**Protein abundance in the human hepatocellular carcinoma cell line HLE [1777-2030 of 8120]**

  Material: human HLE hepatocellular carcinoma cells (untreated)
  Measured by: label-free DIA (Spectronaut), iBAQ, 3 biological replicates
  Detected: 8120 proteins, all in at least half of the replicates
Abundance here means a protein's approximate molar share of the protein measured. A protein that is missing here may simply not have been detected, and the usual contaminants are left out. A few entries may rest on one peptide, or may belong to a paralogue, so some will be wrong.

NCAPH (Condensin complex subunit 2) [Q15003]: 46 ppm; GSDMD (Gasdermin-D) [P57764]: 46 ppm; ERBIN (Erbin) [Q96RT1]: 46 ppm; ABHD14B (Putative protein-lysine deacylase ABHD14B) [Q96IU4]: 46 ppm; CASP3 (Caspase-3) [P42574]: 46 ppm; SMC4 (Structural maintenance of chromosomes protein 4) [Q9NTJ3]: 45 ppm; NOP53 (Ribosome biogenesis protein NOP53) [Q9NZM5]: 45 ppm; DDX56 (Probable ATP-dependent RNA helicase DDX56) [Q9NY93]: 45 ppm; RBM22 (Pre-mRNA-splicing factor RBM22) [Q9NW64]: 45 ppm; CXADR (Coxsackievirus and adenovirus receptor) [P78310]: 45 ppm; COA7 (Cytochrome c oxidase assembly factor 7) [Q96BR5]: 45 ppm; LIN7A (Protein lin-7 homolog A) [O14910]: 45 ppm; KIF4A (Chromosome-associated kinesin KIF4A) [O95239]: 45 ppm; HACD3 (Very-long-chain (3R)-3-hydroxyacyl-CoA dehydratase 3) [Q9P035]: 45 ppm; TCOF1 (Treacle protein) [Q13428]: 45 ppm; TOMM6 (Mitochondrial import receptor subunit TOM6 homolog) [Q96B49]: 45 ppm; SMARCE1 (SWI/SNF-related matrix-associated actin-dependent regulator of chromatin subfamily E member 1) [Q969G3]: 45 ppm; UBE2G2 (Ubiquitin-conjugating enzyme E2 G2) [P60604]: 45 ppm; UQCC2 (Ubiquinol-cytochrome c reductase complex assembly factor 2) [Q9BRT2]: 45 ppm; TM9SF4 (Transmembrane 9 superfamily member 4) [Q92544]: 45 ppm; UBA3 (NEDD8-activating enzyme E1 catalytic subunit) [Q8TBC4]: 45 ppm; ARHGAP17 (Rho GTPase-activating protein 17) [Q68EM7]: 45 ppm; CYFIP1 (Cytoplasmic FMR1-interacting protein 1) [Q7L576]: 45 ppm; SEPHS1 (Selenide, water dikinase 1) [P49903]: 45 ppm; DIABLO (Diablo IAP-binding mitochondrial protein) [Q9NR28]: 45 ppm; TRIM11 (E3 ubiquitin-protein ligase TRIM11) [Q96F44]: 45 ppm.
VRK1 (Serine/threonine-protein kinase VRK1) [Q99986]: 44 ppm; METAP1 (Methionine aminopeptidase 1) [P53582]: 44 ppm; EXOSC2 (Exosome complex component RRP4) [Q13868]: 44 ppm; DDRGK1 (DDRGK domain-containing protein 1) [Q96HY6]: 44 ppm; IMPA1 (Inositol monophosphatase 1) [P29218]: 44 ppm; PPL (Periplakin) [O60437]: 44 ppm; STK24 (Serine/threonine-protein kinase 24) [Q9Y6E0]: 44 ppm; ALCAM (CD166 antigen) [Q13740]: 44 ppm; ADD1 (Alpha-adducin) [P35611]: 44 ppm; PON2 (Serum paraoxonase/arylesterase 2) [Q15165]: 44 ppm; MRE11 (Double-strand break repair protein MRE11) [P49959]: 44 ppm; KRR1 (KRR1 small subunit processome component homolog) [Q13601]: 44 ppm; NDUFS2 (NADH dehydrogenase [ubiquinone] iron-sulfur protein 2, mitochondrial) [O75306]: 44 ppm; CYB5A (Cytochrome b5) [P00167]: 44 ppm; DNAJC15 (DnaJ homolog subfamily C member 15) [Q9Y5T4]: 44 ppm; POLR1G (DNA-directed RNA polymerase I subunit RPA34) [O15446]: 44 ppm; NMI (N-myc-interactor) [Q13287]: 44 ppm; USP10 (Ubiquitin carboxyl-terminal hydrolase 10) [Q14694]: 44 ppm; PRPF4 (U4/U6 small nuclear ribonucleoprotein Prp4) [O43172]: 44 ppm; GOSR2 (Golgi SNAP receptor complex member 2) [O14653]: 44 ppm; SH3GLB1 (Endophilin-B1) [Q9Y371]: 44 ppm; POLR2E (DNA-directed RNA polymerases I, II, and III subunit RPABC1) [P19388]: 43 ppm; PMM2 (Phosphomannomutase 2) [O15305]: 43 ppm; CYP51A1 (Lanosterol 14-alpha demethylase) [Q16850]: 43 ppm; METAP2 (Methionine aminopeptidase 2) [P50579]: 43 ppm; SART1 (U4/U6.U5 tri-snRNP-associated protein 1) [O43290]: 43 ppm.
TOLLIP (Toll-interacting protein) [Q9H0E2]: 43 ppm; IKBIP (Inhibitor of nuclear factor kappa-B kinase-interacting protein) [Q70UQ0]: 43 ppm; RRAS2 (Ras-related protein R-Ras2) [P62070]: 43 ppm; MRPL37 (Large ribosomal subunit protein mL37) [Q9BZE1]: 43 ppm; HELLS (Lymphoid-specific helicase) [Q9NRZ9]: 43 ppm; GORASP2 (Golgi reassembly-stacking protein 2) [Q9H8Y8]: 43 ppm; TIMM10 (Mitochondrial import inner membrane translocase subunit Tim10) [P62072]: 43 ppm; NRBP1 (Nuclear receptor-binding protein) [Q9UHY1]: 43 ppm; TUBB4A (Tubulin beta-4A chain) [P04350]: 43 ppm; ARF5 (ADP-ribosylation factor 5) [P84085]: 43 ppm; DPM1 (Dolichol-phosphate mannosyltransferase subunit 1) [O60762]: 43 ppm; NDUFA2 (NADH dehydrogenase [ubiquinone] 1 alpha subcomplex subunit 2) [O43678]: 43 ppm; AFG3L2 (Mitochondrial inner membrane m-AAA protease component AFG3L2) [Q9Y4W6]: 43 ppm; SAFB (Scaffold attachment factor B1) [Q15424]: 43 ppm; NDUFA9 (NADH dehydrogenase [ubiquinone] 1 alpha subcomplex subunit 9, mitochondrial) [Q16795]: 43 ppm; POLR1D (DNA-directed RNA polymerases I and III subunit RPAC2) [P0DPB6]: 43 ppm; CPT1A (Carnitine O-palmitoyltransferase 1, liver isoform) [P50416]: 43 ppm; SPTLC1 (Serine palmitoyltransferase 1) [O15269]: 43 ppm; PACSIN2 (Protein kinase C and casein kinase substrate in neurons protein 2) [Q9UNF0]: 42 ppm; OGA (Protein O-GlcNAcase) [O60502]: 42 ppm; CUL4B (Cullin-4B) [Q13620]: 42 ppm; TTLL12 (Tubulin--tyrosine ligase-like protein 12) [Q14166]: 42 ppm; USP7 (Ubiquitin carboxyl-terminal hydrolase 7) [Q93009]: 42 ppm; BPNT1 (3'(2'),5'-bisphosphate nucleotidase 1) [O95861]: 42 ppm; STOM (Stomatin) [P27105]: 42 ppm; UBL4A (Ubiquitin-like protein 4A) [P11441]: 42 ppm.
OXSR1 (Serine/threonine-protein kinase OSR1) [O95747]: 42 ppm; TPM2 (Tropomyosin beta chain) [P07951]: 42 ppm; YIF1B (Protein YIF1B) [Q5BJH7]: 42 ppm; SEC13 (Protein SEC13 homolog) [P55735]: 42 ppm; NPC2 (NPC intracellular cholesterol transporter 2) [P61916]: 42 ppm; CHMP6 (Charged multivesicular body protein 6) [Q96FZ7]: 42 ppm; POLDIP3 (Polymerase delta-interacting protein 3) [Q9BY77]: 42 ppm; EMC6 (ER membrane protein complex subunit 6) [Q9BV81]: 42 ppm; RIN1 (Ras and Rab interactor 1) [Q13671]: 42 ppm; PSPH (Phosphoserine phosphatase) [P78330]: 42 ppm; EIF2B3 (Translation initiation factor eIF2B subunit gamma) [Q9NR50]: 42 ppm; GFUS (GDP-L-fucose synthase) [Q13630]: 42 ppm; PPT1 (Palmitoyl-protein thioesterase 1) [P50897]: 42 ppm; MTA2 (Metastasis-associated protein MTA2) [O94776]: 42 ppm; SMARCC1 (SWI/SNF complex subunit SMARCC1) [Q92922]: 42 ppm; PTK2 (Focal adhesion kinase 1) [Q05397]: 42 ppm; RPRD1A (Regulation of nuclear pre-mRNA domain-containing protein 1A) [Q96P16]: 42 ppm; STUB1 (E3 ubiquitin-protein ligase CHIP) [Q9UNE7]: 42 ppm; SRA1 (Steroid receptor RNA activator 1) [Q9HD15]: 42 ppm; NHLRC2 (NHL repeat-containing protein 2) [Q8NBF2]: 42 ppm; CDC34 (Ubiquitin-conjugating enzyme E2 R1) [P49427]: 42 ppm; DCUN1D5 (DCN1-like protein 5) [Q9BTE7]: 42 ppm; SVIL (Supervillin) [O95425]: 42 ppm; MAVS (Mitochondrial antiviral-signaling protein) [Q7Z434]: 42 ppm; SAMHD1 (Deoxynucleoside triphosphate triphosphohydrolase SAMHD1) [Q9Y3Z3]: 42 ppm; NDUFAF3 (NADH dehydrogenase [ubiquinone] 1 alpha subcomplex assembly factor 3) [Q9BU61]: 41 ppm.
PRPSAP2 (Phosphoribosyl pyrophosphate synthase-associated protein 2) [O60256]: 41 ppm; NFYA (Nuclear transcription factor Y subunit alpha) [P23511]: 41 ppm; SNX1 (Sorting nexin-1) [Q13596]: 41 ppm; TRMT6 (tRNA (adenine(58)-N(1))-methyltransferase non-catalytic subunit TRM6) [Q9UJA5]: 41 ppm; PELP1 (Proline-, glutamic acid- and leucine-rich protein 1) [Q8IZL8]: 41 ppm; WDR82 (WD repeat-containing protein 82) [Q6UXN9]: 41 ppm; MAD2L1 (Mitotic spindle assembly checkpoint protein MAD2A) [Q13257]: 41 ppm; ARPC5L (Actin-related protein 2/3 complex subunit 5-like protein) [Q9BPX5]: 41 ppm; NUCB2 (Nucleobindin-2) [P80303]: 41 ppm; WDR18 (WD repeat-containing protein 18) [Q9BV38]: 41 ppm; HEXIM1 (Protein HEXIM1) [O94992]: 41 ppm; PDCL3 (Phosducin-like protein 3) [Q9H2J4]: 41 ppm; PPIF (Peptidyl-prolyl cis-trans isomerase F, mitochondrial) [P30405]: 41 ppm; COMMD5 (COMM domain-containing protein 5) [Q9GZQ3]: 41 ppm; OGT (UDP-N-acetylglucosamine--peptide N-acetylglucosaminyltransferase 110 kDa subunit) [O15294]: 41 ppm; CHMP4A (Charged multivesicular body protein 4a) [Q9BY43]: 41 ppm; SNAPIN (SNARE-associated protein Snapin) [O95295]: 41 ppm; TSFM (Elongation factor Ts, mitochondrial) [P43897]: 41 ppm; DDX59 (Probable ATP-dependent RNA helicase DDX59) [Q5T1V6]: 41 ppm; SNRNP27 (U4/U6.U5 small nuclear ribonucleoprotein 27 kDa protein) [Q8WVK2]: 41 ppm; YTHDF2 (YTH domain-containing family protein 2) [Q9Y5A9]: 41 ppm; ZNF326 (DBIRD complex subunit ZNF326) [Q5BKZ1]: 41 ppm; ATP6V0C (V-type proton ATPase 16 kDa proteolipid subunit c) [P27449]: 41 ppm; CTSA (Lysosomal protective protein) [P10619]: 41 ppm; CYB5B (Cytochrome b5 type B) [O43169]: 41 ppm; MAPK3 (Mitogen-activated protein kinase 3) [P27361]: 41 ppm.
MRPL9 (Large ribosomal subunit protein bL9m) [Q9BYD2]: 41 ppm; PREP (Prolyl endopeptidase) [P48147]: 41 ppm; SPAG9 (C-Jun-amino-terminal kinase-interacting protein 4) [O60271]: 40 ppm; SMNDC1 (Survival of motor neuron-related-splicing factor 30) [O75940]: 40 ppm; HSDL2 (Hydroxysteroid dehydrogenase-like protein 2) [Q6YN16]: 40 ppm; AKT1S1 (Proline-rich AKT1 substrate 1) [Q96B36]: 40 ppm; TOMM20 (Mitochondrial import receptor subunit TOM20 homolog) [Q15388]: 40 ppm; NNMT (Nicotinamide N-methyltransferase) [P40261]: 40 ppm; NUP54 (Nucleoporin p54) [Q7Z3B4]: 40 ppm; NOC2L (Nucleolar complex protein 2 homolog) [Q9Y3T9]: 40 ppm; EPHA2 (Ephrin type-A receptor 2) [P29317]: 40 ppm; CDK6 (Cyclin-dependent kinase 6) [Q00534]: 40 ppm; PDCD2L (Programmed cell death protein 2-like) [Q9BRP1]: 40 ppm; PROCR (Endothelial protein C receptor) [Q9UNN8]: 40 ppm; DNPEP (Aspartyl aminopeptidase) [Q9ULA0]: 40 ppm; POGLUT3 (Protein O-glucosyltransferase 3) [Q7Z4H8]: 40 ppm; MRPL45 (Large ribosomal subunit protein mL45) [Q9BRJ2]: 40 ppm; HMGN4 (High mobility group nucleosome-binding domain-containing protein 4) [O00479]: 40 ppm; TRMT10C (tRNA methyltransferase 10 homolog C) [Q7L0Y3]: 40 ppm; WDR5 (WD repeat-containing protein 5) [P61964]: 40 ppm; CDC27 (Cell division cycle protein 27 homolog) [P30260]: 40 ppm; RNASEH2A (Ribonuclease H2 subunit A) [O75792]: 40 ppm; RBM4 (RNA-binding protein 4) [Q9BWF3]: 40 ppm; RRP1 (Ribosomal RNA processing protein 1 homolog A) [P56182]: 40 ppm; POLR1E (DNA-directed RNA polymerase I subunit RPA49) [Q9GZS1]: 40 ppm; TMEM123 (Porimin) [Q8N131]: 39 ppm.
POLR2H (DNA-directed RNA polymerases I, II, and III subunit RPABC3) [P52434]: 39 ppm; CASP8 (Caspase-8) [Q14790]: 39 ppm; POLD1 (DNA polymerase delta catalytic subunit) [P28340]: 39 ppm; IST1 (IST1 homolog) [P53990]: 39 ppm; DDX39A (ATP-dependent RNA helicase DDX39A) [O00148]: 39 ppm; MIX23 (Protein MIX23) [Q4VC31]: 39 ppm; RING1 (E3 ubiquitin-protein ligase RING1) [Q06587]: 39 ppm; DECR1 (2,4-dienoyl-CoA reductase [(3E)-enoyl-CoA-producing], mitochondrial) [Q16698]: 39 ppm; NCBP2 (Nuclear cap-binding protein subunit 2) [P52298]: 39 ppm; GINS1 (DNA replication complex GINS protein PSF1) [Q14691]: 39 ppm; SLC39A14 (Metal cation symporter ZIP14) [Q15043]: 39 ppm; GPD2 (Glycerol-3-phosphate dehydrogenase, mitochondrial) [P43304]: 39 ppm; IFT27 (Intraflagellar transport protein 27 homolog) [Q9BW83]: 39 ppm; SAP30BP (SAP30-binding protein) [Q9UHR5]: 39 ppm; TM9SF3 (Transmembrane 9 superfamily member 3) [Q9HD45]: 39 ppm; CKS2 (Cyclin-dependent kinases regulatory subunit 2) [P33552]: 39 ppm; NUDCD1 (NudC domain-containing protein 1) [Q96RS6]: 39 ppm; SNX9 (Sorting nexin-9) [Q9Y5X1]: 39 ppm; RGS10 (Regulator of G-protein signaling 10) [O43665]: 39 ppm; ALDH1L1 (Cytosolic 10-formyltetrahydrofolate dehydrogenase) [O75891]: 39 ppm; CDK11B (Cyclin-dependent kinase 11B) [P21127]: 39 ppm; ZC3HAV1 (Zinc finger CCCH-type antiviral protein 1) [Q7Z2W4]: 39 ppm; ZNF444 (Zinc finger protein 444) [Q8N0Y2]: 39 ppm; QTRT1 (Queuine tRNA-ribosyltransferase catalytic subunit 1) [Q9BXR0]: 39 ppm; MYADM (Myeloid-associated differentiation marker) [Q96S97]: 39 ppm; POLD2 (DNA polymerase delta subunit 2) [P49005]: 39 ppm.
LEMD2 (LEM domain-containing protein 2) [Q8NC56]: 39 ppm; OXA1L (Mitochondrial inner membrane protein OXA1L) [Q15070]: 39 ppm; M6PR (Cation-dependent mannose-6-phosphate receptor) [P20645]: 39 ppm; AGFG1 (Arf-GAP domain and FG repeat-containing protein 1) [P52594]: 39 ppm; CNBP (CCHC-type zinc finger nucleic acid binding protein) [P62633]: 39 ppm; RAB32 (Ras-related protein Rab-32) [Q13637]: 38 ppm; NEK7 (Serine/threonine-protein kinase Nek7) [Q8TDX7]: 38 ppm; ILKAP (Integrin-linked kinase-associated serine/threonine phosphatase 2C) [Q9H0C8]: 38 ppm; MRPS33 (Small ribosomal subunit protein mS33) [Q9Y291]: 38 ppm; RNF114 (E3 ubiquitin-protein ligase RNF114) [Q9Y508]: 38 ppm; NDUFB9 (NADH dehydrogenase [ubiquinone] 1 beta subcomplex subunit 9) [Q9Y6M9]: 38 ppm; UNC45A (Protein unc-45 homolog A) [Q9H3U1]: 38 ppm; MRPL39 (Large ribosomal subunit protein mL39) [Q9NYK5]: 38 ppm; GSDME (Gasdermin-E) [O60443]: 38 ppm; APOL2 (Apolipoprotein L2) [Q9BQE5]: 38 ppm; ABI1 (Abl interactor 1) [Q8IZP0]: 38 ppm; ARFGAP2 (ADP-ribosylation factor GTPase-activating protein 2) [Q8N6H7]: 38 ppm; HPF1 (Histone PARylation factor 1) [Q9NWY4]: 38 ppm; STAT3 (Signal transducer and activator of transcription 3) [P40763]: 38 ppm; SF3B5 (Splicing factor 3B subunit 5) [Q9BWJ5]: 38 ppm; SYNGR2 (Synaptogyrin-2) [O43760]: 38 ppm; TMED7 (Transmembrane emp24 domain-containing protein 7) [Q9Y3B3]: 38 ppm; PRPF3 (U4/U6 small nuclear ribonucleoprotein Prp3) [O43395]: 38 ppm; TATDN1 (Deoxyribonuclease TATDN1) [Q6P1N9]: 38 ppm; EXOSC10 (Exosome complex component 10) [Q01780]: 38 ppm; RBM25 (RNA-binding protein 25) [P49756]: 38 ppm.
NME7 (Nucleoside diphosphate kinase homolog 7) [Q9Y5B8]: 38 ppm; GTF2F1 (General transcription factor IIF subunit 1) [P35269]: 38 ppm; GFPT2 (Glutamine--fructose-6-phosphate aminotransferase [isomerizing] 2) [O94808]: 38 ppm; MRPL14 (Large ribosomal subunit protein uL14m) [Q6P1L8]: 38 ppm; UBE2H (Ubiquitin-conjugating enzyme E2 H) [P62256]: 38 ppm; SYPL1 (Synaptophysin-like protein 1) [Q16563]: 38 ppm; PDE6D (Retinal rod rhodopsin-sensitive cGMP 3',5'-cyclic phosphodiesterase subunit delta) [O43924]: 37 ppm; TBL3 (Transducin beta-like protein 3) [Q12788]: 37 ppm; ADI1 (Acireductone dioxygenase) [Q9BV57]: 37 ppm; EPS8 (Epidermal growth factor receptor kinase substrate 8) [Q12929]: 37 ppm; KLC2 (Kinesin light chain 2) [Q9H0B6]: 37 ppm; TMED2 (Transmembrane emp24 domain-containing protein 2) [Q15363]: 37 ppm; CSK (Tyrosine-protein kinase CSK) [P41240]: 37 ppm; ARHGEF1 (Rho guanine nucleotide exchange factor 1) [Q92888]: 37 ppm; COPS5 (COP9 signalosome complex subunit 5) [Q92905]: 37 ppm; CPSF3 (Cleavage and polyadenylation specificity factor subunit 3) [Q9UKF6]: 37 ppm; SSU72 (RNA polymerase II subunit A C-terminal domain phosphatase SSU72) [Q9NP77]: 37 ppm; OGDH (2-oxoglutarate dehydrogenase complex component E1) [Q02218]: 37 ppm; XPO5 (Exportin-5) [Q9HAV4]: 37 ppm; OGFOD1 (Prolyl 3-hydroxylase OGFOD1) [Q8N543]: 37 ppm; DHX30 (ATP-dependent RNA helicase DHX30) [Q7L2E3]: 37 ppm; AK3 (GTP:AMP phosphotransferase AK3, mitochondrial) [Q9UIJ7]: 37 ppm; DARS2 (Aspartate--tRNA ligase, mitochondrial) [Q6PI48]: 37 ppm; HMBS (Porphobilinogen deaminase) [P08397]: 37 ppm; SART3 (Spliceosome associated factor 3, U4/U6 recycling protein) [Q15020]: 37 ppm; PEF1 (Peflin) [Q9UBV8]: 37 ppm.
MCRIP1 (Mapk-regulated corepressor-interacting protein 1) [C9JLW8]: 37 ppm; NDUFAF4 (NADH dehydrogenase [ubiquinone] 1 alpha subcomplex assembly factor 4) [Q9P032]: 37 ppm; LIN7C (Protein lin-7 homolog C) [Q9NUP9]: 37 ppm; TAPBP (Tapasin) [O15533]: 37 ppm; CCNB1 (G2/mitotic-specific cyclin-B1) [P14635]: 37 ppm; ALDH3A2 (Aldehyde dehydrogenase family 3 member A2) [P51648]: 37 ppm; PHPT1 (14 kDa phosphohistidine phosphatase) [Q9NRX4]: 37 ppm; DDX54 (ATP-dependent RNA helicase DDX54) [Q8TDD1]: 37 ppm; PM20D2 (Xaa-Arg dipeptidase) [Q8IYS1]: 37 ppm; TEX264 (Testis-expressed protein 264) [Q9Y6I9]: 37 ppm; NLE1 (Notchless protein homolog 1) [Q9NVX2]: 37 ppm; SUCLA2 (Succinate--CoA ligase [ADP-forming] subunit beta, mitochondrial) [Q9P2R7]: 37 ppm; ATP6V1B1 (V-type proton ATPase subunit B, kidney isoform) [P15313]: 37 ppm; MRPL43 (Large ribosomal subunit protein mL43) [Q8N983]: 37 ppm; HPCAL1 (Hippocalcin-like protein 1) [P37235]: 37 ppm; CD151 (CD151 antigen) [P48509]: 37 ppm; SUPT5H (Transcription elongation factor SPT5) [O00267]: 37 ppm; SON (Protein SON) [P18583]: 37 ppm; HIBADH (3-hydroxyisobutyrate dehydrogenase, mitochondrial) [P31937]: 36 ppm; MRPS26 (Small ribosomal subunit protein mS26) [Q9BYN8]: 36 ppm.